DEAD-box helicase 3 Y-linked (DDX3Y), Chlorocebus sabaeus

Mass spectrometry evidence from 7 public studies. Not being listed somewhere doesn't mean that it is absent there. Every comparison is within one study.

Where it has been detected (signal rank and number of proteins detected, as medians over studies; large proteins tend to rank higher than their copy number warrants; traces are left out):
• COS-7 cells | no. 300 of 7900 (1 study)
• Vero E6 cells (Chlorocebus sabaeus with Severe acute respiratory syndrome coronavirus 2) | no. 380 of 2900 (6 studies, 240 to 880)
• Vero E6 cells | no. 720 of 5100 (2 studies, 420 to 1000)